## Mus musculus Stat5a – Signal transducer and activator of transcription 5A [P42230]

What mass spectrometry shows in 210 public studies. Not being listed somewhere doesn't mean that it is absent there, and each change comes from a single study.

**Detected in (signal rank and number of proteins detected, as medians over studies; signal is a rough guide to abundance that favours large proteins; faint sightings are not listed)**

* lymph node T cells  #370 of 7000 (1 study)
* Th17 cells  #320 of 4600 (2 studies, 210 to 430)
* preMegE bone marrow progenitors  #350 of 4200 (1 study)
* Th2 cells  #540 of 7200 (2 studies, 520 to 550)
* induced regulatory T cells  #410 of 3800 (1 study)
* preCFU-E bone marrow progenitors  #460 of 4400 (1 study)
* bone marrow inflammatory monocytes  #600 of 6700 (1 study)
* CD4+ T cells  #700 of 6100 (9 studies, middle half 550 to 810)
* activated CD4+ T cells  #610 of 4600 (2 studies, 400 to 830)
* blood progenitor cells  #890 of 8300 (1 study)
* naive CD4+ T cells  #580 of 3500 (4 studies, 450 to 700)
* B cells  #820 of 6800 (2 studies, 660 to 980)
* activated splenocytes  #710 of 5000 (1 study)
* activated B cells  #880 of 7800 (2 studies, 400 to 1400)
* T cells  #720 of 5100 (4 studies, 400 to 2900)
* peritoneal mast cells  #760 of 4700 (1 study)
* marginal zone B cells  #800 of 4900 (1 study)
* splenic marginal zone B cells  #810 of 4900 (1 study)
* CD8+ T cells  #1000 of 6500 (13 studies, middle half 790 to 1700)
* spinal cord macrophages  #1200 of 8400 (1 study)
* prostate  #750 of 3100 (2 studies, 690 to 810)
* small intestine  #1100 of 6900 (1 study)
* T-cell blasts  #910 of 4100 (1 study)
* Hoxb8-FL cells  #730 of 2600 (1 study)
* splenic CD4+ T cells  #650 of 1700 (1 study)
* hematopoietic progenitor cells  #1300 of 6600 (1 study)
* adipose tissue  #1300 of 6500 (1 study)
* EpH4 cells  #700 of 1800 (1 study)
* peritoneal exudate cells  #1100 of 4700 (1 study)
* quadriceps muscle  #960 of 3100 (1 study)
* bone marrow monocytes  #1100 of 4100 (1 study)
* natural killer cells  #1200 of 4600 (2 studies, 930 to 1500)
* bone marrow  #1500 of 6200 (3 studies, 760 to 1900)
* hematopoietic stem cells  #750 of 1500 (3 studies, 260 to 1800)
* hepatoma cells  #1800 of 8600 (1 study)
* thymus  #1700 of 7800 (3 studies, 1200 to 1900)
* gastric epithelial cells  #1400 of 4400 (1 study)
* naive CD8+ T cells  #1400 of 4700 (2 studies, 530 to 2300)
* γδT17 cells  #1600 of 6100 (1 study)
* reticulocytes  #960 of 2000 (1 study)
* RAW264.7 cells  #1500 of 5100 (2 studies, 500 to 2600)
* MutuDC cells  #1800 of 6400 (1 study)
* bone marrow pro/pre-B cells  #1400 of 4200 (1 study)
* activated T cells  #1100 of 2300 (1 study)
* muscle  #1400 of 3500 (1 study)
* granulosa cells  #1300 of 3200 (1 study)
* ovary  #2000 of 6900 (2 studies, 1300 to 2700)
* bone marrow-derived dendritic cells  #1400 of 3200 (1 study)
* spleen T cells  #1400 of 3300 (1 study)
* Hoxb8 progenitor cells  #1700 of 4800 (1 study)
* heart  #1700 of 4300 (6 studies, 760 to 4400)
* subcutaneous adipose tissue  #2000 of 6200 (2 studies, 1900 to 2100)
* brown adipose tissue  #1700 of 4300 (7 studies, 560 to 2800)
* large intestine  #2300 of 7300 (1 study)
* bone marrow-derived macrophages  #2100 of 6200 (6 studies, 1400 to 4100)
* thoracic aorta  #2400 of 7900 (1 study)
* AML cells  #2000 of 5600 (1 study)
* immortalized macrophages  #1900 of 4900 (1 study)
* Hoxb8-derived neutrophils  #1700 of 3900 (1 study)
* right ventricle  #2000 of 4900 (3 studies, 1700 to 3400)
* left ventricle  #2000 of 4800 (3 studies, 1600 to 3400)
* lineage-negative bone marrow cells  #1800 of 4000 (1 study)
* left atrium  #2200 of 5300 (2 studies, 1100 to 3200)
* stomach  #2600 of 7400 (2 studies, 2300 to 2800)
* subcutaneous white adipose tissue  #2300 of 5900 (2 studies, 1900 to 2700)
* hepatocytes  #2700 of 7700 (2 studies, 2300 to 3100)
* spleen  #2600 of 7000 (10 studies, middle half 1900 to 3900)
* visceral adipose tissue  #2500 of 6300 (2 studies, 2200 to 2700)
* gonadal adipose tissue  #2500 of 6400 (1 study)
* kidney  #2500 of 6300 (6 studies, 910 to 7200)
* right atrium  #2300 of 5500 (2 studies, 1200 to 3400)
* pancreas  #2600 of 7000 (3 studies, 1600 to 3600)
* back skin  #1900 of 3600 (1 study)
* cytotoxic T cells  #2600 of 6600 (5 studies, 1000 to 2700)
* spleen B cells  #2500 of 5900 (2 studies, 1300 to 3700)
* embryonic fibroblasts  #2800 of 6900 (7 studies, 1800 to 4400)
* fibroblasts  #3000 of 7900 (1 study)
* nucleus pulposus  #2200 of 4300 (1 study)
* colon  #2500 of 5300 (2 studies, 1600 to 3500)
* Hoxb8-derived macrophages  #2500 of 5100 (2 studies, 2100 to 2900)
* MIN6 cells  #3200 of 8300 (1 study)
* heart left ventricle  #2500 of 5000 (1 study)
* brain endothelial cells  #2000 of 3100 (1 study)
* forepaw  #2200 of 3500 (1 study)
* ML-1 cells  #3100 of 7100 (1 study)
* C2C12 cells  #3200 of 7200 (1 study)
* intestine  #2500 of 4500 (1 study)
* NIH-3T3 cells  #2500 of 4300 (1 study)
* sperm  #2600 of 4600 (2 studies, 2500 to 2700)
* liver  #2900 of 5700 (22 studies, middle half 1700 to 4000)
* pancreatic islets  #3600 of 8500 (2 studies, 2200 to 5100)
* nucleus accumbens  #2900 of 5400 (1 study)
* iKras PDAC cells  #2900 of 5100 (1 study)
* calvarial osteoblasts  #2800 of 4800 (1 study)
* epididymal white adipose tissue  #2800 of 4800 (3 studies, 1200 to 2800)
* lung fibroblasts  #3400 of 7100 (1 study)
* lung  #3300 of 6600 (5 studies, 1100 to 4500)
* skin fibroblasts  #3000 of 5400 (1 study)
* cardiomyocytes  #3100 of 5800 (2 studies, 2100 to 4100)
* Ba/F3 cells  #2800 of 4300 (2 studies, 1500 to 4000)
* spermatogonia  #3300 of 5900 (2 studies, 2500 to 4100)
* cerebellum  #3300 of 6000 (1 study)
* blood myeloid cells  #3400 of 6000 (1 study)
* mast cells  #3700 of 6600 (1 study)
* cerebral cortex  #4200 of 7100 (2 studies, 3800 to 4700)
* podocytes  #4500 of 7400 (1 study)
* peritoneal macrophages  #4600 of 6800 (1 study)
* gonadal white adipocytes  #4900 of 7600 (1 study)
* BV-2 cells  #4800 of 7100 (2 studies, 4100 to 5600)
* retina  #5100 of 7300 (1 study)
* Hepa 1-6 cells  #5400 of 7800 (1 study)
* IMG microglial cells  #5600 of 8300 (1 study)

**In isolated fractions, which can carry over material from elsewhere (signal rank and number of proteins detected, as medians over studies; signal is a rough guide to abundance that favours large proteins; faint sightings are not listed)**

* brain endothelial cells, extracellular vesicles  #150 of 4900 (1 study)
* gastrocnemius muscle, soluble fraction  #580 of 4300 (1 study)
* bone marrow, cytoplasm  #840 of 7300 (1 study)
* lung, extracellular vesicles  #970 of 3600 (1 study)
* T-cell blasts, exosomes  #1000 of 3500 (1 study)
* striatum, synaptosomes  #1900 of 7800 (1 study)
* bone marrow, membranes  #2300 of 8500 (1 study)

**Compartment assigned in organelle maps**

* cytoplasm  liver

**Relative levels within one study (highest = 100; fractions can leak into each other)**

* thymus 100, spleen 36
* kidney 100, liver 53, spleen 25, brain 24, down to lung 15

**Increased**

* MYCi361 vs untreated, both activated — primary B cells from mouse lymph nodes — 1.8× (n=3)
* anti-CD40 + IL-4 (40 h) vs naive — B cells purified from lymph nodes of adult C57BL/6 mice — 2.8× (n=3)
* anti-IgM (40 h) vs naive — B cells purified from lymph nodes of adult C57BL/6 mice — 3.4× (n=3)
* anti-IgM + anti-CD40 (40 h) vs naive — B cells purified from lymph nodes of adult C57BL/6 mice — 3.6× (n=3)
* anti-IgM + anti-CD40 + IL-4 (40 h) vs naive — B cells purified from lymph nodes of adult C57BL/6 mice — 6.2× (n=3)
* anti-IgM + IL-4 (40 h) vs naive — B cells purified from lymph nodes of adult C57BL/6 mice — 5.7× (n=3)
* L-carnitine vs none, both under mTOR inhibitor for 5 days — single pre-implantation mouse embryos — quantified only in 5 d mTORi + carnitine (n=4)
* CPT1 inhibitor vs none, both under mTOR inhibitor for 5 days — single pre-implantation mouse embryos — quantified only in 5 d mTORi + Cpt1i (n=4)
* Igf2 GGCT motif deletion vs wild type — C2C12 mouse myoblast cell lysates — 1.7×
* CD3/CD28 activation for 24 h vs non-stimulated, empty vector — primary CD4+ T cells from mice transduced with an empty vector — 1.6× (n=4)
* 4.5 h anti-CD3 restimulation vs IL-2 only, wild type — in vitro activated cytotoxic T lymphocytes from mouse, maintained in IL-2 — 1.6× (n=4)
* Ctu1 knockout vs control, both with 50 nM rapamycin — mouse EPP2 pancreatic cancer cells with doxycycline-induced Cas9 — 2.3× (n=5)
* Elp3 knockout vs control, both with 50 nM rapamycin — mouse EPP2 pancreatic cancer cells with doxycycline-induced Cas9 — 1.7× (n=5)
* 50 nM rapamycin (40 h) vs DMSO in Ctu1 knockout cells — mouse EPP2 pancreatic cancer cells with doxycycline-induced Cas9 — 1.8× (n=5)
* 50 nM rapamycin (40 h) vs DMSO in Elp3 knockout cells — mouse EPP2 pancreatic cancer cells with doxycycline-induced Cas9 — 1.6× (n=5)
* 4 weeks vs 1 week of age — kidney of C57BL/6J mice — 1.8× (n=10)
* 32 °C vs 37 °C, both in 350 mOsm/l medium — quiescent primary lung fibroblasts from mice, grown to confluence in culture — 1.4× (n=2)
* Neisseria OMVs (50 µg/mL, 24 h) vs PBS — mouse macrophages in culture — 2.2× (n=3)
* IL-4 vs untreated — cultured primary mouse mast cells — 2× (n=4)
* IgE and IL-4 vs untreated — cultured primary mouse mast cells — 1.9× (n=4)
* IL-4 and IL-33 vs untreated — cultured primary mouse mast cells — 1.5× (n=4)
* CpG vs mock — MutuDC dendritic cell line from mouse — 3.7× (n=3)
* activated (CD11a-positive) vs control (CD11a-negative) CD4+ T cells, in wild-type mice — flow-sorted splenic CD4+ T cells from Plasmodium chabaudi-infected mice at day 6 of infection — 1.8× (n=3)
* IL-1β and IL-23 (psoriatic) vs IL-7 alone (homeostatic) — in vitro-expanded IL-17-producing γδ T cells from mouse lymph nodes — 1.7× (n=12)

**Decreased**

* voluntary wheel running vs sedentary, female mice at ZT4 — biceps femoris muscle of young mice — 1.9× (n=3)
* mTOR inhibitor (5 days) vs normal E4.5 — single pre-implantation mouse embryos — quantified only in E4.5 normal (n=4)
* Compound 27 Elovl1 inhibitor (7 days) vs vehicle — membrane fraction of bone marrow cells from INR leukemic mice co-cultured with bone marrow endothelial cells — 1.5× (n=3)
* 4 weeks high-fat diet then 4 weeks chow vs 8 weeks regular chow — epididymal visceral white adipose tissue of mice — 3.5× (n=5)
* heterozygous Chchd10 mutant knock-in vs wild type — heart tissue of mice — 1.6× (n=4)
* wild-type Citrobacter rodentium infection vs uninfected — intestinal epithelial cells isolated from the colon of mice — 1.6× (n=2)
* heat stress vs control — mouse RAW264.7 macrophage cells — 2× (n=3)
* Pkp2 conditional knockout vs control — right ventricle of mice — 1.3× (n=5)

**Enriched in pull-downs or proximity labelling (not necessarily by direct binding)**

* CD5-OST pull-down vs wild-type control pull-down, not stimulated — Strep-Tactin pull-downs from short-term expanded primary CD4+ T cells of mice — 7.9× (n=3)
* CD5-OST pull-down vs wild-type control pull-down, anti-CD3 and anti-CD4 stimulation for 30 s — Strep-Tactin pull-downs from short-term expanded primary CD4+ T cells of mice — 8.1× (n=3)
* CD5-OST pull-down vs wild-type control pull-down, anti-CD3 and anti-CD4 stimulation for 120 s — Strep-Tactin pull-downs from short-term expanded primary CD4+ T cells of mice — 7.4× (n=3)
* CD5-OST pull-down vs wild-type control pull-down, anti-CD3 and anti-CD4 stimulation for 300 s — Strep-Tactin pull-downs from short-term expanded primary CD4+ T cells of mice — 10× (n=3)
* CD5-OST pull-down vs wild-type control pull-down, pervanadate for 300 s — Strep-Tactin pull-downs from short-term expanded primary CD4+ T cells of mice — 12× (n=3)

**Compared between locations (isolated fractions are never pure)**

* cTECs vs mTECs — Mus musculus — 1.8× lower (n=3)
* kidney vs liver, ZT7 — Mus musculus nuclear extract — 2.6× lower (n=3)
* sorted mast cells vs total peritoneal exudate cells — Mus musculus — 1.9× higher (n=6)
* pDC vs cDC2 — Mus musculus — 2.9× lower (n=4)
* exosomes vs parental cell lysate — Mus musculus T-cell blasts — 2.4× lower (n=3)
* TIS vs parental cell lysate — Mus musculus T-cell blasts — 2.3× lower (n=3)
* thymus vs spleen — Mus musculus — 2.4× higher (n=3)

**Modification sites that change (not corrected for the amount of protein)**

* S128 phosphorylation (P42230): chronic insulin vs untreated, both insulin-stimulated — mouse 3T3-L1 adipocytes differentiated in culture — 2× lower (n=4)
* S128 phosphorylation (P42230): JAK2 V617F vs wild-type JAK2, both untreated — mouse Ba/F3 pro-B cells expressing JAK2 — 1.6× higher (n=4)
* S128 phosphorylation (P42230): EPO vs untreated, wild-type JAK2 — mouse Ba/F3 pro-B cells expressing JAK2 — 1.6× higher (n=4)
* S779 phosphorylation (P42230): chronic insulin vs untreated, both insulin-stimulated — mouse 3T3-L1 adipocytes differentiated in culture — 1.7× lower (n=4)
* S779 phosphorylation (P42230): ruxolitinib and EPO vs EPO alone, wild-type JAK2 — mouse Ba/F3 pro-B cells expressing JAK2 — 1.5× higher (n=4)
* S779 phosphorylation (P42230): day 3 vs day 1 after plating, Erk1 R84H — mouse NIH3T3 cell clones stably expressing human Erk1 — 2.7× higher (n=3)
* S779 phosphorylation (P42230): Fgfr2 lacking exon 18 overexpression vs GFP — mouse NMuMG mammary epithelial cells stably expressing the indicated construct — 1.5× lower (n=4)
* Y694 phosphorylation (P42230): JAK2 V617F vs wild-type JAK2, both untreated — mouse Ba/F3 pro-B cells expressing JAK2 — quantified only in V617F untreated (n=4)
* Y694 phosphorylation (P42230): EPO vs untreated, wild-type JAK2 — mouse Ba/F3 pro-B cells expressing JAK2 — quantified only in WT EPO (n=4)
* Y694 phosphorylation (P42230): ruxolitinib and EPO vs EPO alone, wild-type JAK2 — mouse Ba/F3 pro-B cells expressing JAK2 — quantified only in WT EPO (n=4)
* Y694 phosphorylation (P42230): Ybx1 shRNA knockdown vs non-targeting shRNA — mouse Ba/F3 pro-B cells expressing JAK2 V617F — 2.6× lower (n=4)
* Y694 phosphorylation (P42230): day 3 vs day 1 after plating, wild-type Erk1 — mouse NIH3T3 cell clones stably expressing human Erk1 — 6.5× higher (n=3)
* Y694 phosphorylation (P42230): day 3 vs day 1 after plating, Erk1 R84S — mouse NIH3T3 cell clones stably expressing human Erk1 — 4.2× higher (n=3)
* Y694 phosphotyrosine (P42230): Fgfr2 lacking exon 18 vs full-length Fgfr2 — mouse NMuMG mammary epithelial cells stably expressing the indicated construct — 7.7× lower (n=3)
* Y90 phosphotyrosine (P42230): Fgfr2 lacking exon 18 vs full-length Fgfr2 — mouse NMuMG mammary epithelial cells stably expressing the indicated construct — quantified only in Fgfr2-FL (n=3)